Agap1 (Arf-GAP with GTPase, ANK repeat and PH domain-containing protein 1), Mus musculus

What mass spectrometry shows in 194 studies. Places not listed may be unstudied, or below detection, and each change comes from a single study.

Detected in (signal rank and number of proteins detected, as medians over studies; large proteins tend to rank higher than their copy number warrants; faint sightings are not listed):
- nucleus pulposus — rank 570 of 4300 (1 study)
- frontal cortex — rank 1300 of 5400 (2 studies, 480 to 2000)
- thalamus — rank 1800 of 8800 (1 study)
- Hepa 1-6 cells — rank 1900 of 7800 (1 study)
- cerebellum — rank 1800 of 5700 (8 studies, middle half 1600 to 2200)
- olfactory bulb — rank 1900 of 5200 (2 studies, 1700 to 2000)
- neural retina — rank 2100 of 6200 (2 studies, 2000 to 2200)
- midbrain — rank 1900 of 5100 (1 study)
- striatum — rank 2100 of 5700 (7 studies, 1800 to 2800)
- hepatoma cells — rank 2500 of 8600 (1 study)
- hypothalamus — rank 2200 of 6300 (5 studies, 1700 to 3100)
- cortical neurons — rank 2200 of 5500 (7 studies, 1500 to 3200)
- nucleus accumbens — rank 2300 of 5400 (1 study)
- retina — rank 2100 of 4500 (9 studies, middle half 2000 to 2200)
- MH22a cells — rank 2600 of 6300 (1 study)
- brain — rank 2500 of 5900 (27 studies, middle half 2400 to 2900)
- cortical neurons (Mus musculus with West Nile virus) — rank 2300 of 4800 (1 study)
- dorsal root ganglion — rank 2700 of 6600 (2 studies, 1800 to 3600)
- ventral tegmental area — rank 1900 of 3200 (1 study)
- mixed forebrain culture — rank 2000 of 3300 (1 study)
- cerebral cortex — rank 2800 of 6700 (8 studies, middle half 2200 to 3000)
- neuroblastoma tumor — rank 3100 of 8200 (2 studies)
- hippocampal neurons — rank 2900 of 7300 (2 studies, 2900 to 3000)
- Purkinje cells — rank 1800 of 2600 (1 study)
- dentate gyrus — rank 2400 of 4700 (1 study)
- lung — rank 2800 of 6300 (12 studies, middle half 2100 to 3300)
- intestine — rank 1800 of 2600 (1 study)
- hippocampus — rank 2500 of 5000 (27 studies, middle half 2100 to 2900)
- brainstem — rank 2100 of 3300 (1 study)
- LLC cells — rank 2700 of 5500 (1 study)
- oocytes — rank 2500 of 4800 (2 studies, 2400 to 2600)
- neocortex — rank 2600 of 5100 (1 study)
- cultured hippocampal neurons — rank 2400 of 4400 (1 study)
- mIMCD3 cells — rank 2700 of 5400 (1 study)
- primary neurons — rank 3500 of 9200 (1 study)
- pancreatic islets — rank 3400 of 8500 (2 studies, 2800 to 4000)
- retinal progenitor cells — rank 2600 of 4700 (1 study)
- kidney glomerulus — rank 3500 of 8800 (1 study)
- spinal cord — rank 2200 of 3300 (3 studies, 2100 to 2400)
- podocytes — rank 3400 of 7400 (1 study)
- corpus callosum — rank 2800 of 5100 (2 studies, 2600 to 3000)
- sciatic nerve — rank 2800 of 4900 (2 studies, 2100 to 3500)
- glomeruli — rank 4000 of 9700 (1 study)
- posterior presomitic mesoderm — rank 3700 of 7400 (1 study)
- spermatogonia — rank 3300 of 5900 (2 studies, 2900 to 3800)
- ovary — rank 3600 of 6900 (2 studies, 1900 to 5300)
- mast cells — rank 3600 of 6600 (1 study)
- embryonic cerebral cortex — rank 3500 of 6200 (2 studies, 2800 to 4100)
- spinal cord neural stem cells — rank 3300 of 5400 (1 study)
- prefrontal cortex — rank 3400 of 5600 (2 studies, 2700 to 4100)
- spinal cord stem cell cultures — rank 4000 of 7700 (1 study)
- glomerulus — rank 3700 of 6300 (3 studies, 2100 to 4200)
- embryonic stem cells — rank 3600 of 6000 (2 studies, 2500 to 4700)
- tenocytes — rank 3700 of 6200 (1 study)
- kidney — rank 3900 of 6800 (5 studies, 2600 to 5200)
- calvarial osteoblasts — rank 3300 of 4800 (1 study)
- astrocytes — rank 3700 of 6200 (1 study)
- embryo — rank 3700 of 5700 (1 study)
- ML-1 cells — rank 4100 of 7000 (1 study)
- iKras PDAC cells — rank 3500 of 5100 (1 study)
- splenic red pulp macrophages — rank 4000 of 6400 (1 study)
- AML12 cells — rank 3800 of 5800 (2 studies, 2700 to 4800)
- distal colon — rank 3800 of 6000 (1 study)
- proximal colon — rank 3900 of 5900 (1 study)
- anterior presomitic mesoderm — rank 4300 of 7500 (1 study)
- cultured microglia — rank 4200 of 7000 (1 study)
- jejunum — rank 4400 of 7600 (2 studies, 3200 to 5600)
- gastruloids — rank 3800 of 5500 (1 study)
- lung fibroblasts — rank 4300 of 7100 (1 study)
- ileum — rank 4000 of 6100 (1 study)
- head — rank 3900 of 5800 (1 study)
- large intestine — rank 4500 of 7300 (1 study)
- spermatocytes — rank 4400 of 7000 (1 study)
- pancreatic cancer cells — rank 4500 of 7100 (1 study)
- embryo head — rank 4600 of 7400 (1 study)
- stomach — rank 4500 of 7100 (1 study)
- testis — rank 5200 of 9600 (2 studies, 5000 to 5400)
- somites — rank 4600 of 7500 (1 study)
- pluripotent stem cells — rank 4500 of 7000 (1 study)
- brain endothelial cells — rank 4400 of 6400 (2 studies, 3700 to 5000)
- kidney tubules — rank 4500 of 6600 (1 study)
- forebrain — rank 5000 of 7600 (1 study)
- MIN6 cells — rank 5400 of 8300 (1 study)
- IMG microglial cells — rank 5100 of 7300 (1 study)
- fibroblasts — rank 5400 of 7900 (1 study)
- colon — rank 5800 of 8800 (3 studies, 1700 to 6300)

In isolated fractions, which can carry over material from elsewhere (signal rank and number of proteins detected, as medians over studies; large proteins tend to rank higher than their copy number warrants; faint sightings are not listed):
- hippocampus, cytosol — rank 1700 of 7800 (1 study)
- cerebral cortex, synaptosomes — rank 1800 of 8100 (1 study)
- cerebral cortex, cytosol — rank 1800 of 8200 (1 study)
- hippocampus, synaptosomes — rank 1800 of 8100 (1 study)

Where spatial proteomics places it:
- actin cytoskeleton — E14TG2a cells

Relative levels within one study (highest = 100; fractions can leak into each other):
- brain 100, kidney 44, liver 27
- brain 100, lung 66, spleen 35, kidney 29, down to gonadal adipose tissue 16
- dorsal spinal cord 100, dorsal root ganglion 64, sciatic nerve 59, paw skin 35

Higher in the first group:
- Elp3 knockout vs control, both with 50 nM rapamycin [mouse EPP2 pancreatic cancer cells with doxycycline-induced Cas9]: 1.5-fold (n=5)
- 96 h vs 0 h [mouse embryonic stem cell-derived gastruloids]: 1.6-fold (n=3)
- Slc6a6 (TauT) knockout vs wild type [Lin-negative leukemia stem cells sorted from spleens of leukemic mice]: 3.5-fold (n=5)
- E15.5 vs E14 [neocortex lysate of CD-1 mice]: 2.2-fold (n=3)

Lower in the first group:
- wild-type C. rodentium-attached cells (6 dpi) vs uninfected [EpCAM+ colonic epithelial cells sorted from distal colon of C57BL/6 mice]: 1.4-fold (n=3)
- CRM12 C. rodentium-attached cells (6 dpi) vs uninfected [EpCAM+ colonic epithelial cells sorted from distal colon of C57BL/6 mice]: 1.5-fold (n=3)
- CYLD-deficient vs wild-type, day 3 of reprogramming [mouse embryonic fibroblasts and early iPSC colonies during reprogramming with Yamanaka factors]: 1.6-fold (n=3)
- medium from Atg7 knockout adipocytes vs medium from wild type adipocytes, both on high-fat diet [medium conditioned for 24 h by gonadal white adipose tissue adipocytes from high-fat-diet-fed mice]: 2-fold (n=4)
- hepatocyte Tsc1 knockout vs wild type [livers of adult female mice after 24 h fasting]: 1.4-fold (n=4)
- hepatocyte Tsc1 knockout with RagA GTP vs wild type [livers of adult female mice after 24 h fasting]: 1.4-fold (n=4)
- postnatal day 5 vs day 2 [oocytes isolated from mouse ovaries]: 2.5-fold (n=6)
- zygotene vs leptotene spermatocytes [sorted male germ cells from mouse testis]: 2.4-fold (n=3)
- early pachytene vs zygotene spermatocytes [sorted male germ cells from mouse testis]: 5.1-fold (n=3)

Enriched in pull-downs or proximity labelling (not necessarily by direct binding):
- Myc-BirA*-TRIM9 deltaRING pull-down vs Myc-BirA* alone [streptavidin pull-downs of biotinylated proteins from cultured mouse embryonic cortical neurons]: 3.1-fold (n=2)
- Myc-BirA*-TRIM67 deltaRING pull-down vs Myc-BirA* alone [streptavidin pull-downs of biotinylated proteins from cultured mouse embryonic cortical neurons]: 2.8-fold (n=2)
- PSD95 intrabody-TurboID vs control TurboID, wild-type mice, 1 month [biotinylated proteins captured from hippocampal CA1 pyramidal neurons of mice]: 2.6-fold (n=4)
- PSD95 intrabody-TurboID vs control TurboID, AppNL-G-F mice, 1 month [biotinylated proteins captured from hippocampal CA1 pyramidal neurons of mice]: 2.8-fold (n=4)
- PSD95-TurboID in stratum oriens vs control TurboID [biotinylated proteins captured from hippocampal CA1 of mice]: 2.4-fold (n=4)
- PSD95-TurboID in stratum radiatum vs control TurboID [biotinylated proteins captured from hippocampal CA1 of mice]: 3.6-fold (n=4)
- PSD95 intrabody-TurboID vs control TurboID [biotinylated proteins captured from hippocampal CA1 pyramidal neurons of mice]: 2.5-fold (n=4)

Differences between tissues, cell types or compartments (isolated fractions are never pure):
- isolated brain endothelial cells vs full brain tissue [Mus musculus]: 2.4-fold lower (n=4)
- cTECs vs mTECs [Mus musculus]: 1.5-fold lower (n=3)
- dorsal spinal cord vs dorsal root ganglia [Mus musculus]: 1.6-fold higher (n=6)
- kidney vs brain [Mus musculus]: 2.3-fold lower (n=2)
- liver vs brain [Mus musculus]: 3.7-fold lower (n=2)

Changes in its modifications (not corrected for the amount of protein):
- S239 phosphorylation (Q8BXK8): high KCl (56 mM, 5 min) vs low KCl (5.6 mM, 5 min) [cultured hippocampal neurons from mouse embryos (DIV21)]: 1.6-fold higher (n=4)
- S521 phosphorylation (Q8BXK8): HBSS starvation (1 h) vs fed DMEM, in ULK1-re-expressing cells [ULK1/ULK2 double knockout mouse embryonic fibroblasts]: 1.6-fold higher (n=5)
- S605 phosphorylation (Q8BXK8): 4OHT induction of cRAF-ErT2 (2 h) vs non-induced, both with DMSO [Erk1-knockout, Erk2-null mouse embryonic stem cells expressing analogue-sensitive Erk2 Q103A and inducible cRAF-ErT2]: 2.1-fold higher (n=3)
- S663 phosphorylation (Q8BXK8): 32 °C vs 37 °C, both in 350 mOsm/l medium [quiescent primary lung fibroblasts from mice, grown to confluence in culture]: 1.6-fold higher (n=2)
- S840 phosphorylation (Q8BXK8): dexamethasone vs untreated, both unstimulated [mouse 3T3-L1 adipocytes differentiated in culture]: 1.7-fold higher (n=4)
- T303 phosphorylation (Q8BXK8): high KCl (56 mM, 5 min) vs low KCl (5.6 mM, 5 min) [cultured hippocampal neurons from mouse embryos (DIV21)]: 1.7-fold lower (n=4)
- T836 phosphorylation (Q8BXK8): high KCl (56 mM, 5 min) vs low KCl (5.6 mM, 5 min) [cultured hippocampal neurons from mouse embryos (DIV21)]: 1.6-fold lower (n=4)
- T836 phosphorylation (Q8BXK8): day 3 vs day 1 after plating, Erk1 R84H [mouse NIH3T3 cell clones stably expressing human Erk1]: 4.8-fold lower (n=3)
- T836 phosphorylation (Q8BXK8): day 3 vs day 1 after plating, Erk1 R84S [mouse NIH3T3 cell clones stably expressing human Erk1]: 2.5-fold lower (n=3)
- T836 phosphorylation (Q8BXK8): BVD-523 vs no inhibitor, Erk1 R84S, day 3 [mouse NIH3T3 cell clones stably expressing human Erk1]: 3.1-fold lower (n=3)